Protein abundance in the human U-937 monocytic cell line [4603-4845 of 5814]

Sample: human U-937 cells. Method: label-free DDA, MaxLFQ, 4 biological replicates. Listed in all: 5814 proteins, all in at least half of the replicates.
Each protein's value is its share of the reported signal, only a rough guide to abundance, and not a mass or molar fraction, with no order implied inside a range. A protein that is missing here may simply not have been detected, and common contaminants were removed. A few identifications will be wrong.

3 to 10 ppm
A8MUQ0
ACOT8
ACSS2
ADAP1
ADO
AIDA
AMFR
AMPD3
ANKRD13A
ANO10
AP1S1
AP5Z1
ARFIP2
ARHGAP11A
ARL15
ARL2
ARL6IP6
ASCC1
AVL9
B3GAT3
BAZ2A
BCKDK
BCL10
BCL7A
BCL7B
BLOC1S4
BLTP3B
BPHL
BRMS1
BUD13
C1orf122
C1orf174
C5orf22
C6orf120
CAMKK2
CASC3
CCM2
CCNL2
CD300LF
CD70
CDK8
CEP41
CEP72
CEP97
CHCHD6
CIB1
CINP
CIZ1
CKAP2L
CLEC5A
CLMN
CMIP
COMMD6
CORO1B
COX19
COX7B
CSNK1G2
CTU2
DCAF16
DDA1
DGKA
DHRS4
DHX33
DMAC2
DNAJC15
DPCD
DPH1
DSCC1
DTL
DUS1L
DUSP11
DVL2
DYM
DYNLT1
E2F4
EFR3A
EIF4E3
EIF4ENIF1
ENAH
ENDOD1
ERCC4
ESCO2
FBXO7
FBXO9
FCF1
FCGR2A
FGR
FIGNL1
FPGS
FYCO1
GATB
GCAT
GCFC2
GCHFR
GFM2
GNG10/DNAJC25
GPATCH1
GTF2A2
GTF2H4
H7C417 (CRAL-TRIO domain-containing protein)
HAUS8
HECTD4
HERC5
HINT3
HMCES
HMG20B
HMGN5
HPSE
HSDL1
HUS1
IER3IP1
IFNGR1
INIP
IPO13
ITM2B
KIAA0930
KYNU
LRG1
LRRC57
LRRC8C
LSM5
MAF1
MALSU1
MBD1
MEAF6
MIB1
MIDEAS
MLST8
MPHOSPH6
MRGBP
MRPL22
MTHFR
MYH7B
NCOA2
NDUFB8
NDUFC1
NEDD1
NEK6
NFX1
NSUN4
NSUN6
NUDT16
NUFIP1
ORC6
PALS2
PEX1
PIEZO1
PIGU
PIK3CB
PIK3R2
PISD
POLE2
PON2
PPP1R21
PPP3CB
PRKAB1
PROCR
PRORP
PRPF18
PTGR2
PURB
QRSL1
RABGAP1L
RANBP10
RANGRF
RCOR3
RECQL4
RFX5
RMND1
RNASEH1
RPUSD3
RWDD4
RXRA
S1PR4
SASS6
SDHAF3
SENP1
SETMAR
SIKE1
SLAIN1
SLC39A6
SMARCAL1
SPECC1
SPG11
SS18
SSNA1
STAM2
STK38L
STX17
SUPT4H1
TADA3
TAF6L
TAF8
TBC1D22A
TDRD3
TJAP1
TKFC
TLE5
TLK1
TMBIM6
TMED8
TMEM14C
TMEM263
TMEM87B
TMPPE
TNFAIP2
TRIO
TRMT13
TRUB2
TSC2
TSEN54
TSR2
TUT4
TWF1
TWSG1
TXNDC15
TYW3
UBA7
UBE2C
UBE2H
UCKL1
USP1
USP13
UVRAG
UXS1
VAV2
VEZF1
VMA22
VPS13D
VPS37A
VPS41
WDR7
WDR89
WDR91
XYLB
YJU2
YRDC
ZFP92
ZHX1
ZNF22
ZNF346
ZNF574
ZNF629